Sus scrofa HGF activator (HGFAC) [A0A286ZMW3]

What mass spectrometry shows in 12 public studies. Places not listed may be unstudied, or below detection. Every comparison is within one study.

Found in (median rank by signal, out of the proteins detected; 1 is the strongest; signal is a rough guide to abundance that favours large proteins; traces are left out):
- blood plasma  rank 98 of 1000 (1 study)
- blood serum  rank 130 of 320 (1 study)
- cerebrospinal fluid  rank 390 of 740 (1 study)
- pancreas  rank 2100 of 6000 (1 study)
- granulosa cells  rank 1600 of 3100 (1 study)
- liver  rank 2400 of 5600 (1 study)
- right atrium  rank 2500 of 5200 (1 study)
- lung  rank 3100 of 6100 (1 study)
- left ventricle  rank 2800 of 5000 (1 study)
- right ventricle  rank 2900 of 5000 (1 study)
- left atrium  rank 3300 of 5200 (1 study)
- lung  rank 3100 of 4600 (1 study)

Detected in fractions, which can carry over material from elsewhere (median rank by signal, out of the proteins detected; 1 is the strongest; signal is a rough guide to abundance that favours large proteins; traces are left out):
- blood plasma, depleted of abundant proteins  rank 110 of 1100 (1 study)
- blood serum, depleted of abundant proteins  rank 86 of 390 (1 study)
- seminal plasma, extracellular vesicles  rank 310 of 1200 (1 study)

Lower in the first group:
- blood plasma of female Yorkshire pigs depleted of abundant proteins, 36 h into the experiment | abdominal sepsis with early APRV vs sham laparotomy | 1.9× (n=4)